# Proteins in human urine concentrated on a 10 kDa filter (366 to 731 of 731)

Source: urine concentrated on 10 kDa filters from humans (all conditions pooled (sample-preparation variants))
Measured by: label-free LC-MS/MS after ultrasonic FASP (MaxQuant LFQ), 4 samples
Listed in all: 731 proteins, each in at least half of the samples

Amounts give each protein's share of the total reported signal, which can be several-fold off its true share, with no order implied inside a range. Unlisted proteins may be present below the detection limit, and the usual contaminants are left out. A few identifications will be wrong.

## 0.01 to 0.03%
{"symbol": "A0A2R8Y4Z1", "protein": ""}
{"symbol": "ACE", "protein": "Angiotensin-converting enzyme"}
{"symbol": "ACO1", "protein": "Cytoplasmic aconitate hydratase"}
{"symbol": "ACTN4", "protein": "Alpha-actinin-4"}
{"symbol": "ADGRL1", "protein": "Adhesion G protein-coupled receptor L1"}
{"symbol": "AGRN", "protein": "Agrin"}
{"symbol": "AGT", "protein": "Angiotensinogen"}
{"symbol": "AHCY", "protein": "Adenosylhomocysteinase"}
{"symbol": "AKR1B1", "protein": "Aldo-keto reductase family 1 member B1"}
{"symbol": "AKR7A3", "protein": "Aldo-keto reductase family 7 member A3"}
{"symbol": "ALAD", "protein": "Delta-aminolevulinic acid dehydratase"}
{"symbol": "ALDH1A1", "protein": "Aldehyde dehydrogenase 1A1"}
{"symbol": "ALDH1L1", "protein": "Cytosolic 10-formyltetrahydrofolate dehydrogenase"}
{"symbol": "ALDH7A1", "protein": "Alpha-aminoadipic semialdehyde dehydrogenase"}
{"symbol": "ANXA1", "protein": "Annexin A1"}
{"symbol": "ANXA11", "protein": "Annexin A11"}
{"symbol": "ANXA4", "protein": "Annexin A4"}
{"symbol": "AOC1", "protein": "Diamine oxidase [copper-containing]"}
{"symbol": "APOC3", "protein": "Apolipoprotein C-III"}
{"symbol": "AQP2", "protein": "Aquaporin-2"}
{"symbol": "ARF1/ARF3", "protein": "ADP-ribosylation factor 1"}
{"symbol": "ASGR2", "protein": "Asialoglycoprotein receptor 2"}
{"symbol": "ATP1A1/ATP1A3", "protein": "Sodium/potassium-transporting ATPase subunit alpha-1"}
{"symbol": "ATP1B1", "protein": "Sodium/potassium-transporting ATPase subunit beta-1"}
{"symbol": "ATP6AP2", "protein": "Renin receptor"}
{"symbol": "B4GALT1", "protein": "Beta-1,4-galactosyltransferase 1"}
{"symbol": "BDH2", "protein": "Dehydrogenase/reductase SDR family member 6"}
{"symbol": "BGN", "protein": "Biglycan"}
{"symbol": "BID", "protein": "BH3-interacting domain death agonist"}
{"symbol": "BLVRB", "protein": "Flavin reductase (NADPH)"}
{"symbol": "BPIFB1", "protein": "BPI fold-containing family B member 1"}
{"symbol": "BPIFB2", "protein": "BPI fold-containing family B member 2"}
{"symbol": "C1R", "protein": "Complement C1r subcomponent"}
{"symbol": "C9", "protein": "Complement component C9"}
{"symbol": "CACNA2D1", "protein": "Voltage-dependent calcium channel subunit alpha-2/delta-1"}
{"symbol": "CALM3/CALM2/CALM1", "protein": "Calmodulin-3"}
{"symbol": "CAP1", "protein": "Adenylyl cyclase-associated protein 1"}
{"symbol": "CAPG", "protein": "Macrophage-capping protein"}
{"symbol": "CD177", "protein": "CD177 antigen"}
{"symbol": "CD300E", "protein": "CMRF35-like molecule 2"}
{"symbol": "CD58", "protein": "Lymphocyte function-associated antigen 3"}
{"symbol": "CD5L", "protein": "CD5 antigen-like"}
{"symbol": "CD81", "protein": "CD81 antigen"}
{"symbol": "CDH11", "protein": "Cadherin-11"}
{"symbol": "CDHR5", "protein": "Cadherin-related family member 5"}
{"symbol": "CFB", "protein": "Complement factor B"}
{"symbol": "CFH", "protein": "Complement factor H"}
{"symbol": "CILP", "protein": "Cartilage intermediate layer protein 1"}
{"symbol": "CLEC14A", "protein": "C-type lectin domain family 14 member A"}
{"symbol": "CLEC7A", "protein": "C-type lectin domain family 7 member A"}
{"symbol": "CLN5", "protein": "Bis(monoacylglycero)phosphate synthase CLN5"}
{"symbol": "CMBL", "protein": "Carboxymethylenebutenolidase homolog"}
{"symbol": "COL12A1", "protein": "Collagen alpha-1(XII) chain"}
{"symbol": "COL28A1", "protein": "Collagen alpha-1(XXVIII) chain"}
{"symbol": "COL4A2", "protein": "Collagen alpha-2(IV) chain"}
{"symbol": "COL5A3", "protein": "Collagen alpha-3(V) chain"}
{"symbol": "COTL1", "protein": "Coactosin-like protein"}
{"symbol": "CPM", "protein": "Carboxypeptidase M"}
{"symbol": "CPNE3", "protein": "Copine-3"}
{"symbol": "CRYAB", "protein": "Alpha-crystallin B chain"}
{"symbol": "CST4", "protein": "Cystatin-S"}
{"symbol": "CTSZ", "protein": "Cathepsin Z"}
{"symbol": "CUTA", "protein": "Protein CutA"}
{"symbol": "DAG1", "protein": "Dystroglycan 1"}
{"symbol": "DDAH2", "protein": "Putative hydrolase DDAH2"}
{"symbol": "DDR1", "protein": "Epithelial discoidin domain-containing receptor 1"}
{"symbol": "DNPH1", "protein": "5-hydroxymethyl-dUMP N-hydrolase"}
{"symbol": "DPP7", "protein": "Dipeptidyl peptidase 2"}
{"symbol": "DSC2", "protein": "Desmocollin-2"}
{"symbol": "ECHS1", "protein": "Enoyl-CoA hydratase, mitochondrial"}
{"symbol": "EEF2", "protein": "Elongation factor 2"}
{"symbol": "EFNA1", "protein": "Ephrin-A1"}
{"symbol": "EIF6", "protein": "Eukaryotic translation initiation factor 6"}
{"symbol": "EPHB2", "protein": "Ephrin type-B receptor 2"}
{"symbol": "EPHB4", "protein": "Ephrin type-B receptor 4"}
{"symbol": "EPS8L2", "protein": "Epidermal growth factor receptor kinase substrate 8-like protein 2"}
{"symbol": "F11R", "protein": "Junctional adhesion molecule A"}
{"symbol": "FABP1", "protein": "Fatty acid-binding protein, liver"}
{"symbol": "FABP3", "protein": "Fatty acid-binding protein, heart"}
{"symbol": "FAH", "protein": "Fumarylacetoacetase"}
{"symbol": "FAM3B", "protein": "Protein FAM3B"}
{"symbol": "FGB", "protein": "Fibrinogen beta chain"}
{"symbol": "FGG", "protein": "Fibrinogen gamma chain"}
{"symbol": "FGL2", "protein": "Fibroleukin"}
{"symbol": "FLNB", "protein": "Filamin-B"}
{"symbol": "FSTL1", "protein": "Follistatin-related protein 1"}
{"symbol": "FTCD", "protein": "Formimidoyltransferase-cyclodeaminase"}
{"symbol": "FUCA1", "protein": "Tissue alpha-L-fucosidase"}
{"symbol": "GAS6", "protein": "Growth arrest-specific protein 6"}
{"symbol": "GCHFR", "protein": "GTP cyclohydrolase 1 feedback regulatory protein"}
{"symbol": "GDF15", "protein": "Growth/differentiation factor 15"}
{"symbol": "GGCT", "protein": "Gamma-glutamylcyclotransferase"}
{"symbol": "GGT6", "protein": "Glutathione hydrolase 6"}
{"symbol": "GLG1", "protein": "Golgi apparatus protein 1"}
{"symbol": "GLRX", "protein": "Glutaredoxin-1"}
{"symbol": "GNB1", "protein": "Guanine nucleotide-binding protein G(I)/G(S)/G(T) subunit beta-1"}
{"symbol": "GNG12", "protein": "Guanine nucleotide-binding protein G(I)/G(S)/G(O) subunit gamma-12"}
{"symbol": "GOT1", "protein": "Aspartate aminotransferase, cytoplasmic"}
{"symbol": "GPC1", "protein": "Glypican-1"}
{"symbol": "GPD1", "protein": "Glycerol-3-phosphate dehydrogenase [NAD(+)], cytoplasmic"}
{"symbol": "GPI", "protein": "Glucose-6-phosphate isomerase"}
{"symbol": "GRHPR", "protein": "Glyoxylate reductase/hydroxypyruvate reductase"}
{"symbol": "H1-5", "protein": "Histone H1.5"}
{"symbol": "H2AC6/H2AC12/H2AX/…", "protein": "Histone H2A type 1-C"}
{"symbol": "H3-3A/H3C15/H3-4/…", "protein": "Histone H3.3"}
{"symbol": "HEXA", "protein": "Beta-hexosaminidase subunit alpha"}
{"symbol": "HPD", "protein": "4-hydroxyphenylpyruvate dioxygenase"}
{"symbol": "HSPA1B/HSPA1A", "protein": "Heat shock 70 kDa protein 1B"}
{"symbol": "HSPA5", "protein": "Endoplasmic reticulum chaperone BiP"}
{"symbol": "IGFBP3", "protein": "Insulin-like growth factor-binding protein 3"}
{"symbol": "IGFBP6", "protein": "Insulin-like growth factor-binding protein 6"}
{"symbol": "IGFLR1", "protein": "IGF-like family receptor 1"}
{"symbol": "IGHV1-8/IGHV1-3/IGHV1-69D/…", "protein": "Immunoglobulin heavy variable 1-8"}
{"symbol": "IGHV3-43D/IGHV3-9", "protein": "Immunoglobulin heavy variable 3-43D"}
{"symbol": "IGSF8", "protein": "Immunoglobulin superfamily member 8"}
{"symbol": "IL6ST", "protein": "Interleukin-6 receptor subunit beta"}
{"symbol": "INAFM2", "protein": "Putative transmembrane protein INAFM2"}
{"symbol": "ISLR", "protein": "Immunoglobulin superfamily containing leucine-rich repeat protein"}
{"symbol": "ITGB1", "protein": "Integrin beta-1"}
{"symbol": "KIAA0319L", "protein": "Dyslexia-associated protein KIAA0319-like protein"}
{"symbol": "KLK11", "protein": "Kallikrein-11"}
{"symbol": "KRT18", "protein": "Keratin, type I cytoskeletal 18"}
{"symbol": "KRT7", "protein": "Keratin, type II cytoskeletal 7"}
{"symbol": "KRT8", "protein": "Keratin, type II cytoskeletal 8"}
{"symbol": "LAIR2", "protein": "Leukocyte-associated immunoglobulin-like receptor 2"}
{"symbol": "LAMA5", "protein": "Laminin subunit alpha-5"}
{"symbol": "LAMC1", "protein": "Laminin subunit gamma-1"}
{"symbol": "LCAT", "protein": "Phosphatidylcholine-sterol acyltransferase"}
{"symbol": "LDHA", "protein": "L-lactate dehydrogenase A chain"}
{"symbol": "LDLR", "protein": "Low-density lipoprotein receptor"}
{"symbol": "LGALS3", "protein": "Galectin-3"}
{"symbol": "LGMN", "protein": "Legumain"}
{"symbol": "LILRA5", "protein": "Leukocyte immunoglobulin-like receptor subfamily A member 5"}
{"symbol": "LPL", "protein": "Lipoprotein lipase"}
{"symbol": "LRG1", "protein": "Leucine-rich alpha-2-glycoprotein"}
{"symbol": "LRRC19", "protein": "Leucine-rich repeat-containing protein 19"}
{"symbol": "LTBP4", "protein": "Latent-transforming growth factor beta-binding protein 4"}
{"symbol": "LUM", "protein": "Lumican"}
{"symbol": "LYPD3", "protein": "Ly6/PLAUR domain-containing protein 3"}
{"symbol": "MATN4", "protein": "Matrilin-4"}
{"symbol": "MDH1", "protein": "Malate dehydrogenase, cytoplasmic"}
{"symbol": "MEGF8", "protein": "Multiple epidermal growth factor-like domains protein 8"}
{"symbol": "MIEN1", "protein": "Migration and invasion enhancer 1"}
{"symbol": "MMP7", "protein": "Matrilysin"}
{"symbol": "MSN", "protein": "Moesin"}
{"symbol": "MUC5AC", "protein": "Mucin-5AC"}
{"symbol": "NAGA", "protein": "Alpha-N-acetylgalactosaminidase"}
{"symbol": "NCAM1", "protein": "Neural cell adhesion molecule 1"}
{"symbol": "NECTIN2", "protein": "Nectin-2"}
{"symbol": "NECTIN4", "protein": "Nectin-4"}
{"symbol": "NHLRC3", "protein": "NHL repeat-containing protein 3"}
{"symbol": "NME2/NME2P1/NME1", "protein": "Nucleoside diphosphate kinase B"}
{"symbol": "NUCB1", "protein": "Nucleobindin-1"}
{"symbol": "OLR1", "protein": "Oxidized low-density lipoprotein receptor 1"}
{"symbol": "OPCML", "protein": "Opioid-binding protein/cell adhesion molecule"}
{"symbol": "PCDHGC3", "protein": "Protocadherin gamma-C3"}
{"symbol": "PEBP4", "protein": "Phosphatidylethanolamine-binding protein 4"}
{"symbol": "PECAM1", "protein": "Platelet endothelial cell adhesion molecule"}
{"symbol": "PEPD", "protein": "Xaa-Pro dipeptidase"}
{"symbol": "PGM1", "protein": "Phosphoglucomutase-1"}
{"symbol": "PHGDH", "protein": "D-3-phosphoglycerate dehydrogenase"}
{"symbol": "PHPT1", "protein": "14 kDa phosphohistidine phosphatase"}
{"symbol": "PKP1", "protein": "Plakophilin-1"}
{"symbol": "PLD3", "protein": "5'-3' exonuclease PLD3"}
{"symbol": "POF1B", "protein": "Protein POF1B"}
{"symbol": "PRDX6", "protein": "Peroxiredoxin-6"}
{"symbol": "PTMA", "protein": "Prothymosin alpha"}
{"symbol": "PTPRJ", "protein": "Receptor-type tyrosine-protein phosphatase eta"}
{"symbol": "PTPRS", "protein": "Receptor-type tyrosine-protein phosphatase S"}
{"symbol": "RAB10", "protein": "Ras-related protein Rab-10"}
{"symbol": "RAB1A", "protein": "Ras-related protein Rab-1A"}
{"symbol": "RAB5C", "protein": "Ras-related protein Rab-5C"}
{"symbol": "RAP1B/RAP1BL", "protein": "Ras-related protein Rap-1b"}
{"symbol": "RHCG", "protein": "Ammonium transporter Rh type C"}
{"symbol": "RIDA", "protein": "2-iminobutanoate/2-iminopropanoate deaminase"}
{"symbol": "S100A9", "protein": "Protein S100-A9"}
{"symbol": "SCGB3A1", "protein": "Secretoglobin family 3A member 1"}
{"symbol": "SELENBP1", "protein": "Methanethiol oxidase"}
{"symbol": "SERPINA4", "protein": "Kallistatin"}
{"symbol": "SERPINA7", "protein": "Thyroxine-binding globulin"}
{"symbol": "SERPINC1", "protein": "Antithrombin-III"}
{"symbol": "SGSH", "protein": "N-sulphoglucosamine sulphohydrolase"}
{"symbol": "SHMT1", "protein": "Serine hydroxymethyltransferase, cytosolic"}
{"symbol": "SIRPB1", "protein": "Signal-regulatory protein beta-1"}
{"symbol": "SLC12A1", "protein": "Solute carrier family 12 member 1"}
{"symbol": "SLC12A3", "protein": "Solute carrier family 12 member 3"}
{"symbol": "SLC2A5", "protein": "Solute carrier family 2, facilitated glucose transporter member 5"}
{"symbol": "SLC3A2", "protein": "Amino acid transporter heavy chain SLC3A2"}
{"symbol": "SLC44A4", "protein": "Choline transporter-like protein 4"}
{"symbol": "SLC5A2", "protein": "Sodium/glucose cotransporter 2"}
{"symbol": "SLPI", "protein": "Antileukoproteinase"}
{"symbol": "SPINT1", "protein": "Kunitz-type protease inhibitor 1"}
{"symbol": "STOM", "protein": "Stomatin"}
{"symbol": "TFF3", "protein": "Trefoil factor 3"}
{"symbol": "THBS1", "protein": "Thrombospondin-1"}
{"symbol": "THBS4", "protein": "Thrombospondin-4"}
{"symbol": "TIMP2", "protein": "Metalloproteinase inhibitor 2"}
{"symbol": "TINAGL1", "protein": "Tubulointerstitial nephritis antigen-like"}
{"symbol": "TM7SF3", "protein": "Transmembrane 7 superfamily member 3"}
{"symbol": "TMPRSS2", "protein": "Transmembrane protease serine 2"}
{"symbol": "TNFRSF1B", "protein": "Tumor necrosis factor receptor superfamily member 1B"}
{"symbol": "TSG101", "protein": "Tumor susceptibility gene 101 protein"}
{"symbol": "TSPAN1", "protein": "Tetraspanin-1"}
{"symbol": "TTN", "protein": "Titin"}
{"symbol": "TUBA1B/TUBA1A/TUBA1C/…", "protein": "Tubulin alpha-1B chain"}
{"symbol": "UBA1", "protein": "Ubiquitin-like modifier-activating enzyme 1"}
{"symbol": "UPK1A", "protein": "Uroplakin-1a"}
{"symbol": "VAT1", "protein": "Synaptic vesicle membrane protein VAT-1 homolog"}
{"symbol": "VCAM1", "protein": "Vascular cell adhesion protein 1"}
{"symbol": "VDAC2", "protein": "Non-selective voltage-gated ion channel VDAC2"}
{"symbol": "VPS4A", "protein": "Vacuolar protein sorting-associated protein 4A"}
{"symbol": "VTA1", "protein": "Vacuolar protein sorting-associated protein VTA1 homolog"}

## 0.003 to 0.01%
{"symbol": "ABHD14B", "description": "Putative protein-lysine deacylase ABHD14B"}
{"symbol": "ACAN", "description": "Aggrecan core protein"}
{"symbol": "ADGRE5/ADGRE2", "description": "Adhesion G protein-coupled receptor E5"}
{"symbol": "ADGRF5", "description": "Adhesion G protein-coupled receptor F5"}
{"symbol": "AFM", "description": "Afamin"}
{"symbol": "AGA", "description": "N(4)-(beta-N-acetylglucosaminyl)-L-asparaginase"}
{"symbol": "AKR1C3/AKR1C1", "description": "Aldo-keto reductase family 1 member C3"}
{"symbol": "AKR7A2/AKR7L", "description": "Aflatoxin B1 aldehyde reductase member 2"}
{"symbol": "ANG", "description": "Angiogenin"}
{"symbol": "ANXA3", "description": "Annexin A3"}
{"symbol": "ANXA7", "description": "Annexin A7"}
{"symbol": "APOA5", "description": "Apolipoprotein A-V"}
{"symbol": "ARG1", "description": "Arginase-1"}
{"symbol": "ARHGDIA", "description": "Rho GDP-dissociation inhibitor 1"}
{"symbol": "ATP5F1B", "description": "ATP synthase F(1) complex subunit beta, mitochondrial"}
{"symbol": "ATP6V1A", "description": "V-type proton ATPase catalytic subunit A"}
{"symbol": "ATP6V1E1", "description": "V-type proton ATPase subunit E 1"}
{"symbol": "ATP6V1H", "description": "V-type proton ATPase subunit H"}
{"symbol": "BAMBI", "description": "BMP and activin membrane-bound inhibitor homolog"}
{"symbol": "BBOX1", "description": "Gamma-butyrobetaine dioxygenase"}
{"symbol": "CANT1", "description": "Soluble calcium-activated nucleotidase 1"}
{"symbol": "CAPN1", "description": "Calpain-1 catalytic subunit"}
{"symbol": "CCT2", "description": "T-complex protein 1 subunit beta"}
{"symbol": "CDH6", "description": "Cadherin-6"}
{"symbol": "CDHR2", "description": "Cadherin-related family member 2"}
{"symbol": "CFHR2", "description": "Complement factor H-related protein 2"}
{"symbol": "CLTC", "description": "Clathrin heavy chain 1"}
{"symbol": "CORO1B", "description": "Coronin-1B"}
{"symbol": "CPZ", "description": "Carboxypeptidase Z"}
{"symbol": "CR1", "description": "Complement receptor type 1"}
{"symbol": "CRIM1", "description": "Cysteine-rich motor neuron 1 protein"}
{"symbol": "CRNN", "description": "Cornulin"}
{"symbol": "CRYL1", "description": "Lambda-crystallin homolog"}
{"symbol": "DDC", "description": "Aromatic-L-amino-acid decarboxylase"}
{"symbol": "DDR2", "description": "Discoidin domain-containing receptor 2"}
{"symbol": "EFCAB14", "description": "EF-hand calcium-binding domain-containing protein 14"}
{"symbol": "EFNB1", "description": "Ephrin-B1"}
{"symbol": "EIF5A/EIF5AL1", "description": "Eukaryotic translation initiation factor 5A-1"}
{"symbol": "EPHA1", "description": "Ephrin type-A receptor 1"}
{"symbol": "EPHA7", "description": "Ephrin type-A receptor 7"}
{"symbol": "EPHB3", "description": "Ephrin type-B receptor 3"}
{"symbol": "EPHX2", "description": "Bifunctional epoxide hydrolase 2"}
{"symbol": "F11", "description": "Coagulation factor XI"}
{"symbol": "FAT4", "description": "Protocadherin Fat 4"}
{"symbol": "FCER2", "description": "Low affinity immunoglobulin epsilon Fc receptor"}
{"symbol": "FGFR2", "description": "Fibroblast growth factor receptor 2"}
{"symbol": "FLNA", "description": "Filamin-A"}
{"symbol": "FREM2", "description": "FRAS1-related extracellular matrix protein 2"}
{"symbol": "GALNT18", "description": "Polypeptide N-acetylgalactosaminyltransferase 18"}
{"symbol": "GANAB", "description": "Neutral alpha-glucosidase AB"}
{"symbol": "GAS1", "description": "Growth arrest-specific protein 1"}
{"symbol": "GBA1", "description": "Lysosomal acid glucosylceramidase"}
{"symbol": "GGACT", "description": "Gamma-glutamylaminecyclotransferase"}
{"symbol": "GINM1", "description": "Glycoprotein integral membrane protein 1"}
{"symbol": "GLIPR2", "description": "Golgi-associated plant pathogenesis-related protein 1"}
{"symbol": "GPC4", "description": "Glypican-4"}
{"symbol": "GPNMB", "description": "Transmembrane glycoprotein NMB"}
{"symbol": "H2BC4/H2BC21/H2BC11/…", "description": "Histone H2B type 1-C/E/F/G/I"}
{"symbol": "HP", "description": "Haptoglobin"}
{"symbol": "HRG", "description": "Histidine-rich glycoprotein"}
{"symbol": "HSP90AB1", "description": "Heat shock protein HSP 90-beta"}
{"symbol": "HSP90B1", "description": "Endoplasmin"}
{"symbol": "IDH2", "description": "Isocitrate dehydrogenase [NADP], mitochondrial"}
{"symbol": "IGF2R", "description": "Cation-independent mannose-6-phosphate receptor"}
{"symbol": "IGHV3-49", "description": "Immunoglobulin heavy variable 3-49"}
{"symbol": "IGHV3-74", "description": "Immunoglobulin heavy variable 3-74"}
{"symbol": "IL10RB", "description": "Interleukin-10 receptor subunit beta"}
{"symbol": "IL13RA1", "description": "Interleukin-13 receptor subunit alpha-1"}
{"symbol": "IL1R2", "description": "Interleukin-1 receptor type 2"}
{"symbol": "ITM2B", "description": "Integral membrane protein 2B"}
{"symbol": "JAG1", "description": "Protein jagged-1"}
{"symbol": "KIF12", "description": "Kinesin-like protein KIF12"}
{"symbol": "KIRREL1", "description": "Kin of IRRE-like protein 1"}
{"symbol": "KL", "description": "Klotho"}
{"symbol": "LAMB2", "description": "Laminin subunit beta-2"}
{"symbol": "LAMP1", "description": "Lysosome-associated membrane glycoprotein 1"}
{"symbol": "LYPD6B", "description": "Ly6/PLAUR domain-containing protein 6B"}
{"symbol": "MAN2B1", "description": "Lysosomal alpha-mannosidase"}
{"symbol": "MANBA", "description": "Beta-mannosidase"}
{"symbol": "MCAM", "description": "Cell surface glycoprotein MUC18"}
{"symbol": "MGAT5", "description": "Alpha-1,6-mannosylglycoprotein 6-beta-N-acetylglucosaminyltransferase A"}
{"symbol": "MITD1", "description": "MIT domain-containing protein 1"}
{"symbol": "MPST", "description": "3-mercaptopyruvate sulfurtransferase"}
{"symbol": "NECTIN1", "description": "Nectin-1"}
{"symbol": "NHERF1", "description": "Na(+)/H(+) exchange regulatory cofactor NHE-RF1"}
{"symbol": "NT5C", "description": "5'(3')-deoxyribonucleotidase, cytosolic type"}
{"symbol": "OAF", "description": "Out at first protein homolog"}
{"symbol": "PAEP", "description": "Glycodelin"}
{"symbol": "PAPPA2", "description": "Pappalysin-2"}
{"symbol": "PARK7", "description": "Parkinson disease protein 7"}
{"symbol": "PATE4", "description": "Prostate and testis expressed protein 4"}
{"symbol": "PBLD", "description": "Phenazine biosynthesis-like domain-containing protein"}
{"symbol": "PCDH1", "description": "Protocadherin-1"}
{"symbol": "PCYOX1", "description": "Prenylcysteine oxidase 1"}
{"symbol": "PDCD1LG2", "description": "Programmed cell death 1 ligand 2"}
{"symbol": "PDGFRB", "description": "Platelet-derived growth factor receptor beta"}
{"symbol": "PDIA3", "description": "Protein disulfide-isomerase A3"}
{"symbol": "PDZK1/PDZK1P1", "description": "Na(+)/H(+) exchange regulatory cofactor NHE-RF3"}
{"symbol": "PEF1", "description": "Peflin"}
{"symbol": "PFKL", "description": "ATP-dependent 6-phosphofructokinase, liver type"}
{"symbol": "PGC", "description": "Gastricsin"}
{"symbol": "PI16", "description": "Peptidase inhibitor 16"}
{"symbol": "PLAUR", "description": "Urokinase plasminogen activator surface receptor"}
{"symbol": "PLXDC2", "description": "Plexin domain-containing protein 2"}
{"symbol": "PPT2", "description": "Lysosomal thioesterase PPT2"}
{"symbol": "PRDX2", "description": "Peroxiredoxin-2"}
{"symbol": "PROM2", "description": "Prominin-2"}
{"symbol": "PTPRG", "description": "Receptor-type tyrosine-protein phosphatase gamma"}
{"symbol": "QPRT", "description": "Nicotinate-nucleotide pyrophosphorylase [carboxylating]"}
{"symbol": "RAB3D", "description": "Ras-related protein Rab-3D"}
{"symbol": "RBP5", "description": "Retinol-binding protein 5"}
{"symbol": "ROR2", "description": "Tyrosine-protein kinase transmembrane receptor ROR2"}
{"symbol": "S100A10", "description": "Protein S100-A10"}
{"symbol": "S100A14", "description": "Protein S100-A14"}
{"symbol": "S100P", "description": "Protein S100-P"}
{"symbol": "SAA1", "description": "Serum amyloid A-1 protein"}
{"symbol": "SERPINI1", "description": "Neuroserpin"}
{"symbol": "SORL1", "description": "Sortilin-related receptor"}
{"symbol": "TAGLN2", "description": "Transgelin-2"}
{"symbol": "TKFC", "description": "Triokinase/FMN cyclase"}
{"symbol": "TRHDE", "description": "Thyrotropin-releasing hormone-degrading ectoenzyme"}
{"symbol": "VCL", "description": "Vinculin"}
{"symbol": "VPS4B", "description": "Vacuolar protein sorting-associated protein 4B"}
{"symbol": "YWHAG", "description": "14-3-3 protein gamma"}

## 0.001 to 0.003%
{"symbol": "ABI3BP", "name": "Target of Nesh-SH3"}
{"symbol": "AOX1", "name": "Aldehyde oxidase"}
{"symbol": "ARSF", "name": "Arylsulfatase F"}
{"symbol": "ATP6V1B2", "name": "V-type proton ATPase subunit B, brain isoform"}
{"symbol": "CD160", "name": "CD160 antigen"}
{"symbol": "COL1A2", "name": "Collagen alpha-2(I) chain"}
{"symbol": "CRB2", "name": "Protein crumbs homolog 2"}
{"symbol": "ECH1", "name": "Delta(3,5)-Delta(2,4)-dienoyl-CoA isomerase, mitochondrial"}
{"symbol": "ENPP2", "name": "Autotaxin"}
{"symbol": "GLUD1/GLUD2", "name": "Glutamate dehydrogenase 1, mitochondrial"}
{"symbol": "HSPD1", "name": "60 kDa heat shock protein, mitochondrial"}
{"symbol": "IQGAP1", "name": "Ras GTPase-activating-like protein IQGAP1"}
{"symbol": "KCT2", "name": "Keratinocyte-associated transmembrane protein 2"}
{"symbol": "KHK", "name": "Ketohexokinase"}
{"symbol": "LAP3", "name": "Cytosol aminopeptidase"}
{"symbol": "LAYN", "name": "Layilin"}
{"symbol": "MAN2A1", "name": "Alpha-mannosidase 2"}
{"symbol": "MINPP1", "name": "Multiple inositol polyphosphate phosphatase 1"}
{"symbol": "MYH9", "name": "Myosin-9"}
{"symbol": "PSAT1", "name": "Phosphoserine aminotransferase"}
{"symbol": "RNH1", "name": "Ribonuclease inhibitor"}
{"symbol": "S100A16", "name": "Protein S100-A16"}
{"symbol": "SLC25A6/SLC25A4/SLC25A5", "name": "ADP/ATP translocase 3"}
{"symbol": "STXBP2", "name": "Syntaxin-binding protein 2"}
{"symbol": "TUBA4A", "name": "Tubulin alpha-4A chain"}
{"symbol": "TUFM", "name": "Elongation factor Tu, mitochondrial"}
{"symbol": "TXNDC5", "name": "Thioredoxin domain-containing protein 5"}
{"symbol": "TYRO3", "name": "Tyrosine-protein kinase receptor TYRO3"}
{"symbol": "VPS28", "name": "Vacuolar protein sorting-associated protein 28 homolog"}

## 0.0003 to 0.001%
{"symbol": "GLO1", "name": "Lactoylglutathione lyase"}